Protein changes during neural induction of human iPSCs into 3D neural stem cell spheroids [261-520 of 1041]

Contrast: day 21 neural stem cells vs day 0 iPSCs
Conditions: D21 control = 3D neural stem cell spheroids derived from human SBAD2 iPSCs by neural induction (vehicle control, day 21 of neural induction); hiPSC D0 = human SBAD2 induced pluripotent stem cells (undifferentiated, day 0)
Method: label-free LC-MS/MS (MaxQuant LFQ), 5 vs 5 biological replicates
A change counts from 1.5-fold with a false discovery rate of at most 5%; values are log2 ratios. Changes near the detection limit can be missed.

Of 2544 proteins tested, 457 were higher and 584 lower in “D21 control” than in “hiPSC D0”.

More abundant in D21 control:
Inositol-3-phosphate synthase 1 (ISYNA1): +1.5, 5/5 agree; DnaJ homolog subfamily C member 9 (DNAJC9): +1.5, 5/5 agree; SWI/SNF complex subunit SMARCC2 (SMARCC2): +1.5, 5/5 agree; Adenylate kinase isoenzyme 1 (AK1): +1.5, 5/5 agree; Endoplasmic reticulum-Golgi intermediate compartment protein 1 (ERGIC1): +1.5, 5/5 agree; Gamma-glutamyl hydrolase (GGH): +1.5, 5/5 agree; Aldehyde dehydrogenase, mitochondrial (ALDH2): +1.5, 5/5 agree; AP-2 complex subunit alpha-2 (AP2A2): +1.4, 5/5 agree; Gamma-enolase (ENO2): +1.4, 5/5 agree; Insulin-like growth factor 2 mRNA-binding protein 2 (IGF2BP2): +1.4, 5/5 agree; ATP-dependent 6-phosphofructokinase, liver type (PFKL): +1.4, 5/5 agree; 2',3'-cyclic-nucleotide 3'-phosphodiesterase (CNP): +1.4, 5/5 agree; S-formylglutathione hydrolase (ESD): +1.4, 5/5 agree; Regulation of nuclear pre-mRNA domain-containing protein 1B (RPRD1B): +1.4, 5/5 agree; Mitogen-activated protein kinase 1 (MAPK1): +1.4, 5/5 agree; Glyoxalase domain-containing protein 4 (GLOD4): +1.4, 5/5 agree; Peroxiredoxin-like 2A (PRXL2A): +1.4, 5/5 agree; Prenylcysteine oxidase 1 (PCYOX1): +1.4, 5/5 agree; Nuclear pore membrane glycoprotein 210 (NUP210): +1.4, 5/5 agree; Serine/threonine-protein kinase Nek9 (NEK9): +1.4, 5/5 agree; Dihydropyrimidinase-related protein 2 (DPYSL2): +1.4, 5/5 agree; High mobility group protein HMGI-C (HMGA2): +1.3, 5/5 agree.
Dihydropteridine reductase (QDPR): +1.3, 5/5 agree; Histone H1.10 (H1-10): +1.3, 5/5 agree; Stathmin (STMN1): +1.3, 5/5 agree; Thymosin beta-10 (TMSB10): +1.3, 5/5 agree; Guanine nucleotide-binding protein G(i) subunit alpha-2 (GNAI2): +1.3, 5/5 agree; Core histone macro-H2A.1 (MACROH2A1): +1.3, 5/5 agree; Protein O-GlcNAcase (OGA): +1.3, 5/5 agree; Transcription factor Sp3 (SP3): +1.3, 4/4 agree; Polypyrimidine tract-binding protein 2 (PTBP2): +1.3, 5/5 agree; Lysosome-associated membrane glycoprotein 2 (LAMP2): +1.3, 5/5 agree; Interferon-inducible double-stranded RNA-dependent protein kinase activator A (PRKRA): +1.3, 5/5 agree; Glyoxylate reductase/hydroxypyruvate reductase (GRHPR): +1.3, 5/5 agree; Coactosin-like protein (COTL1): +1.3, 5/5 agree; PHD finger protein 6 (PHF6): +1.2, 5/5 agree; Drebrin-like protein (DBNL): +1.2, 5/5 agree; Beta-hexosaminidase subunit alpha (HEXA): +1.2, 5/5 agree; MARCKS-related protein (MARCKSL1): +1.2, 5/5 agree; Centromere protein V (CENPV): +1.2, 5/5 agree; Dynein light chain 2, cytoplasmic (DYNLL2): +1.2, 5/5 agree; Protein NipSnap homolog 1 (NIPSNAP1): +1.2, 5/5 agree; Protein FAM98B (FAM98B): +1.2, 5/5 agree; SH3 domain-binding glutamic acid-rich-like protein 3 (SH3BGRL3): +1.2, 5/5 agree.
PRA1 family protein 3 (ARL6IP5): +1.2, 5/5 agree; Septin-8 (SEPTIN8): +1.2, 5/5 agree; Protein unc-119 homolog B (UNC119B): +1.2, 5/5 agree; Aldehyde dehydrogenase family 3 member A2 (ALDH3A2): +1.2, 5/5 agree; Copine-1 (CPNE1): +1.2, 5/5 agree; Guanine nucleotide-binding protein G(I)/G(S)/G(T) subunit beta-2 (GNB2): +1.2, 5/5 agree; Brain acid soluble protein 1 (BASP1): +1.2, 5/5 agree; Glutathione S-transferase LANCL1 (LANCL1): +1.2, 5/5 agree; Procollagen galactosyltransferase 1 (COLGALT1): +1.2, 5/5 agree; Tubulin beta-8 chain (TUBB8): +1.2, 5/5 agree; Acidic leucine-rich nuclear phosphoprotein 32 family member A (ANP32A): +1.2, 5/5 agree; Kinesin-1 heavy chain (KIF5B): +1.2, 5/5 agree; Serine/threonine-protein kinase PAK 2 (PAK2): +1.2, 5/5 agree; Ataxin-10 (ATXN10): +1.2, 5/5 agree; Guanine nucleotide-binding protein G(s) subunit alpha isoforms XLas (GNAS): +1.2, 5/5 agree; RNA-binding protein RO60 (RO60): +1.2, 5/5 agree; Tubulin beta chain (TUBB): +1.2, 5/5 agree; Ester hydrolase C11orf54 (C11orf54): +1.2, 5/5 agree; Lysosomal alpha-mannosidase (MAN2B1): +1.2, 5/5 agree; Cytoskeleton-associated protein 4 (CKAP4): +1.2, 5/5 agree; 6-phosphogluconolactonase (PGLS): +1.2, 5/5 agree; RNA-binding protein Musashi homolog 2 (MSI2): +1.2, 5/5 agree.
Thymidylate synthase (TYMS): +1.1, 5/5 agree; Heterogeneous nuclear ribonucleoprotein H2 (HNRNPH2): +1.1, 5/5 agree; ATP-dependent 6-phosphofructokinase, muscle type (PFKM): +1.1, 5/5 agree; Medium-chain specific acyl-CoA dehydrogenase, mitochondrial (ACADM): +1.1, 5/5 agree; Aldo-keto reductase family 1 member B1 (AKR1B1): +1.1, 5/5 agree; Sideroflexin-1 (SFXN1): +1.1, 5/5 agree; Gelsolin (GSN): +1.1, 5/5 agree; Dynactin subunit 3 (DCTN3): +1.1, 5/5 agree; Beta-hexosaminidase subunit beta (HEXB): +1.1, 5/5 agree; Kinesin light chain 1 (KLC1): +1.1, 5/5 agree; Xaa-Pro aminopeptidase 1 (XPNPEP1): +1.1, 5/5 agree; Thymosin beta-4 (TMSB4X): +1.1, 5/5 agree; Hepatoma-derived growth factor (HDGF): +1.1, 5/5 agree; Probable serine carboxypeptidase CPVL (CPVL): +1.1, 5/5 agree; Septin-11 (SEPTIN11): +1.1, 5/5 agree; Guanine nucleotide-binding protein G(o) subunit alpha (GNAO1): +1.1, 5/5 agree; Huntingtin-interacting protein 1 (HIP1): +1.1, 5/5 agree; Tripeptidyl-peptidase 1 (TPP1): +1.1, 5/5 agree.

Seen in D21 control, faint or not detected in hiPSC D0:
Peroxidasin homolog (PXDN): 5/5 replicates; LIM domain-binding protein 1 (LDB1): 5/5 replicates; Fibrillin-1 (FBN1): 5/5 replicates; B-cell receptor-associated protein 29 (BCAP29): 5/5 replicates; Chromodomain-helicase-DNA-binding protein 7 (CHD7): 4/5 replicates; Glypican-2 (GPC2): 5/5 replicates; NAD(+) hydrolase SARM1 (SARM1): 5/5 replicates; Protogenin (PRTG): 5/5 replicates; FERM, ARHGEF and pleckstrin domain-containing protein 1 (FARP1): 5/5 replicates; Serine dehydratase-like (SDSL): 5/5 replicates; CDK5 regulatory subunit-associated protein 3 (CDK5RAP3): 5/5 replicates; 4-aminobutyrate aminotransferase, mitochondrial (ABAT): 5/5 replicates; Phosphoribosyl pyrophosphate synthase-associated protein 1 (PRPSAP1): 5/5 replicates; Guanidinoacetate N-methyltransferase (GAMT): 5/5 replicates; Collagen alpha-1(II) chain (COL2A1): 4/5 replicates; Heparan sulfate 2-O-sulfotransferase 1 (HS2ST1): 4/5 replicates.

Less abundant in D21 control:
Large ribosomal subunit protein eL13 (RPL13): -2.0, 5/5 agree; Guanine nucleotide-binding protein-like 3 (GNL3): -1.9, 4/4 agree; Small ribosomal subunit protein uS15 (RPS13): -1.9, 5/5 agree; Large ribosomal subunit protein eL27 (RPL27): -1.9, 5/5 agree; Large ribosomal subunit protein uL29 (RPL35): -1.9, 5/5 agree; Large ribosomal subunit protein eL19 (RPL19): -1.9, 5/5 agree; Lymphoid-specific helicase (HELLS): -1.9, 3/3 agree; WD repeat-containing protein 36 (WDR36): -1.9, 5/5 agree; Lipopolysaccharide-responsive and beige-like anchor protein (LRBA): -1.9, 4/4 agree; GTP-binding protein 4 (GTPBP4): -1.9, 2/2 agree; Helicase MOV-10 (MOV10): -1.8, 3/3 agree; Junction plakoglobin (JUP): -1.8, 5/5 agree; Transducin beta-like protein 3 (TBL3): -1.8, 4/4 agree.
CCAAT/enhancer-binding protein zeta (CEBPZ): -1.8, 3/3 agree; OCIA domain-containing protein 2 (OCIAD2): -1.7, 2/2 agree; Putative divalent cation/proton antiporter TMEM165 (TMEM165): -1.7, 2/2 agree; Asparagine synthetase [glutamine-hydrolyzing] (ASNS): -1.7, 5/5 agree; WD repeat-containing protein 43 (WDR43): -1.7, 5/5 agree; Transgelin-2 (TAGLN2): -1.7, 4/4 agree; Glutaminase kidney isoform, mitochondrial (GLS): -1.7, 2/2 agree; Dipeptidyl peptidase 1 (CTSC): -1.7, 5/5 agree; Pescadillo homolog (PES1): -1.7, 2/2 agree; Large ribosomal subunit protein eL33 (RPL35A): -1.7, 5/5 agree; Ras GTPase-activating-like protein IQGAP1 (IQGAP1): -1.7, 5/5 agree; ATP-dependent RNA helicase DDX18 (DDX18): -1.7, 5/5 agree; Large ribosomal subunit protein uL22 (RPL17): -1.7, 5/5 agree.
Mitochondrial import inner membrane translocase subunit TIM44 (TIMM44): -1.7, 5/5 agree; Large ribosomal subunit protein eL20 (RPL18A): -1.7, 5/5 agree; Large ribosomal subunit protein eL6 (RPL6): -1.7, 5/5 agree; Creatine kinase U-type, mitochondrial (CKMT1A): -1.7, 5/5 agree; U3 small nucleolar RNA-interacting protein 2 (RRP9): -1.7, 4/4 agree; Nucleolar and coiled-body phosphoprotein 1 (NOLC1): -1.6, 5/5 agree; Large ribosomal subunit protein eL43 (RPL37A): -1.6, 4/4 agree; AT-rich interactive domain-containing protein 3B (ARID3B): -1.6, 4/4 agree; Purine nucleoside phosphorylase (PNP): -1.6, 5/5 agree; Ribosome biogenesis protein WDR12 (WDR12): -1.6, 5/5 agree; Spartin (SPART): -1.6, 5/5 agree; Probable rRNA-processing protein EBP2 (EBNA1BP2): -1.6, 4/4 agree; Large ribosomal subunit protein uL15 (RPL27A): -1.5, 5/5 agree.
Large ribosomal subunit protein uL1 (RPL10A): -1.5, 5/5 agree; Nucleoplasmin-3 (NPM3): -1.5, 5/5 agree; Epoxide hydrolase 1 (EPHX1): -1.5, 2/2 agree; Threonine--tRNA ligase 1, cytoplasmic (TARS1): -1.5, 5/5 agree; Transcription factor BTF3 (BTF3): -1.5, 5/5 agree; Monocarboxylate transporter 1 (SLC16A1): -1.5, 5/5 agree; H/ACA ribonucleoprotein complex subunit 1 (GAR1): -1.5, 3/3 agree; Delta(24)-sterol reductase (DHCR24): -1.5, 5/5 agree; Vasodilator-stimulated phosphoprotein (VASP): -1.5, 5/5 agree; Large ribosomal subunit protein eL29 (RPL29): -1.5, 5/5 agree; Small ribosomal subunit protein eS25 (RPS25): -1.5, 5/5 agree; Small ribosomal subunit protein uS4 (RPS9): -1.5, 5/5 agree; Histone H1.5 (H1-5): -1.5, 5/5 agree.
Amyloid-beta precursor protein (APP): -1.5, 3/3 agree; 3-ketoacyl-CoA thiolase, mitochondrial (ACAA2): -1.5, 5/5 agree; Large ribosomal subunit protein uL23 (RPL23A): -1.5, 5/5 agree; Calponin-2 (CNN2): -1.5, 5/5 agree; pre-rRNA 2'-O-ribose RNA methyltransferase FTSJ3 (FTSJ3): -1.5, 3/3 agree; FMR1-interacting protein NUFIP2 (NUFIP2): -1.4, 5/5 agree; Large ribosomal subunit protein eL36 (RPL36): -1.4, 5/5 agree; Small ribosomal subunit protein uS12 (RPS23): -1.4, 5/5 agree; Zyxin (ZYX): -1.4, 5/5 agree; Probable ATP-dependent RNA helicase DDX47 (DDX47): -1.4, 5/5 agree; Metastasis-associated protein MTA3 (MTA3): -1.4, 4/4 agree; High mobility group protein HMG-I/HMG-Y (HMGA1): -1.4, 5/5 agree; Fatty acid-binding protein 5 (FABP5): -1.4, 5/5 agree.
Isocitrate dehydrogenase [NAD] subunit alpha, mitochondrial (IDH3A): -1.4, 4/4 agree; Lactadherin (MFGE8): -1.4, 3/3 agree; Pre-rRNA-processing protein TSR1 homolog (TSR1): -1.4, 4/4 agree; Cytochrome b5 (CYB5A): -1.4, 4/4 agree; Small ribosomal subunit protein uS17 (RPS11): -1.4, 5/5 agree; Small ribosomal subunit protein uS7 (RPS5): -1.4, 5/5 agree; Coatomer subunit gamma-1 (COPG1): -1.4, 5/5 agree; Large ribosomal subunit protein eL28 (RPL28): -1.4, 5/5 agree; Protein lin-28 homolog A (LIN28A): -1.4, 5/5 agree; Fructose-bisphosphate aldolase C (ALDOC): -1.4, 5/5 agree; Annexin A11 (ANXA11): -1.3, 4/4 agree; Alpha-actinin-1 (ACTN1): -1.3, 5/5 agree; ATP-citrate synthase (ACLY): -1.3, 5/5 agree.
Equilibrative nucleoside transporter 1 (SLC29A1): -1.3, 2/2 agree; Costars family protein ABRACL (ABRACL): -1.3, 5/5 agree; Src substrate cortactin (CTTN): -1.3, 5/5 agree; Small ribosomal subunit protein uS13 (RPS18): -1.3, 5/5 agree; Complement component 1 Q subcomponent-binding protein, mitochondrial (C1QBP): -1.3, 5/5 agree; Lanosterol 14-alpha demethylase (CYP51A1): -1.3, 3/3 agree; SRA stem-loop-interacting RNA-binding protein, mitochondrial (SLIRP): -1.3, 5/5 agree.

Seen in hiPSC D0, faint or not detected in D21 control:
Acyl-coenzyme A thioesterase 9, mitochondrial (ACOT9): 5/5 replicates; Thiol S-methyltransferase TMT1A (TMT1A): 5/5 replicates; Protein KRI1 homolog (KRI1): 4/5 replicates; U3 small nucleolar RNA-associated protein 14 homolog A (UTP14A): 5/5 replicates; Cell division cycle-associated 7-like protein (CDCA7L): 5/5 replicates; 4-hydroxyphenylpyruvate dioxygenase-like protein (HPDL): 4/5 replicates; Legumain (LGMN): 4/5 replicates; Small ribosomal subunit protein uS7m (MRPS7): 5/5 replicates; Protein LLP homolog (LLPH): 4/5 replicates; Beta-2-microglobulin (B2M): 4/5 replicates; Polyadenylate-binding protein-interacting protein 2 (PAIP2): 4/5 replicates; Fatty acyl-CoA reductase 1 (FAR1): 5/5 replicates; Kunitz-type protease inhibitor 1 (SPINT1): 5/5 replicates; Phosphomannomutase 2 (PMM2): 5/5 replicates; Serine/threonine-protein kinase PLK1 (PLK1): 5/5 replicates; Mitochondrial genome maintenance exonuclease 1 (MGME1): 4/5 replicates; Aminoacylase-1 (ACY1): 5/5 replicates; Interferon regulatory factor 3 (IRF3): 5/5 replicates; GDP-mannose 4,6 dehydratase (GMDS): 4/5 replicates; Protein transport protein Sec24D (SEC24D): 4/5 replicates; Dual specificity protein kinase TTK (TTK): 4/5 replicates; Arginase-2, mitochondrial (ARG2): 5/5 replicates; Vertnin (VRTN): 5/5 replicates.
Large ribosomal subunit protein uL18m (MRPL18): 5/5 replicates; Sequestosome-1 (SQSTM1): 4/5 replicates; Thioredoxin domain-containing protein 9 (TXNDC9): 5/5 replicates; Holocytochrome c-type synthase (HCCS): 5/5 replicates; Myeloid-associated differentiation marker (MYADM): 5/5 replicates; E3 ubiquitin-protein ligase KCMF1 (KCMF1): 5/5 replicates; NADH-cytochrome b5 reductase 2 (CYB5R2): 4/5 replicates; Testin (TES): 4/5 replicates; Ras-related protein Rab-3B (RAB3B): 5/5 replicates; Rho guanine nucleotide exchange factor 2 (ARHGEF2): 4/5 replicates; Inner centromere protein (INCENP): 4/5 replicates; Uridine-cytidine kinase 2 (UCK2): 5/5 replicates; Probable JmjC domain-containing histone demethylation protein 2C (JMJD1C): 4/5 replicates; Ribosyldihydronicotinamide dehydrogenase [quinone] (NQO2): 4/5 replicates; Pumilio homolog 3 (PUM3): 5/5 replicates; Insulin-like growth factor-binding protein 2 (IGFBP2): 4/5 replicates; ESF1 homolog (ESF1): 5/5 replicates; Probable ATP-dependent RNA helicase DDX56 (DDX56): 5/5 replicates; Golgi integral membrane protein 4 (GOLIM4): 5/5 replicates; Plastin-1 (PLS1): 5/5 replicates; Myosin regulatory light polypeptide 9 (MYL9): 5/5 replicates; Protein PML (PML): 4/5 replicates; Disks large-associated protein 5 (DLGAP5): 5/5 replicates.
PIN2/TERF1-interacting telomerase inhibitor 1 (PINX1): 5/5 replicates; Large ribosomal subunit protein mL50 (MRPL50): 4/5 replicates; Stomatin (STOM): 4/5 replicates; Ladinin-1 (LAD1): 5/5 replicates; U3 small nucleolar RNA-associated protein NOL7 (NOL7): 5/5 replicates; U3 small nucleolar RNA-associated protein 15 homolog (UTP15): 5/5 replicates; WD repeat-containing protein 3 (WDR3): 4/5 replicates; Small ribosomal subunit protein uS14m (MRPS14): 5/5 replicates; ATPase family AAA domain-containing protein 3B (ATAD3B): 4/5 replicates; Ribosome-recycling factor, mitochondrial (MRRF): 5/5 replicates; Deubiquitinase OTUD6B (OTUD6B): 5/5 replicates; Nucleolar complex protein 4 homolog (NOC4L): 5/5 replicates; Alpha-mannosidase 2 (MAN2A1): 5/5 replicates; Protein disulfide-isomerase A5 (PDIA5): 5/5 replicates; U3 small nucleolar RNA-associated protein 4 homolog (UTP4): 5/5 replicates; Ras suppressor protein 1 (RSU1): 4/5 replicates; Transmembrane protein 87A (TMEM87A): 4/5 replicates; FAST kinase domain-containing protein 2, mitochondrial (FASTKD2): 5/5 replicates; Suppressor of SWI4 1 homolog (PPAN): 4/5 replicates; ATP-dependent RNA helicase DDX3Y (DDX3Y): 5/5 replicates; Sodium-dependent multivitamin transporter (SLC5A6): 5/5 replicates; Ceramide transfer protein (CERT1): 5/5 replicates; RNA-binding protein NOB1 (NOB1): 5/5 replicates.
Borealin (CDCA8): 4/5 replicates; Heme oxygenase 2 (HMOX2): 5/5 replicates; E3 ubiquitin-protein ligase RAD18 (RAD18): 4/5 replicates; Nucleolar protein 10 (NOL10): 5/5 replicates; Probable E3 ubiquitin-protein ligase IRF2BPL (IRF2BPL): 4/5 replicates; Plakophilin-2 (PKP2): 5/5 replicates.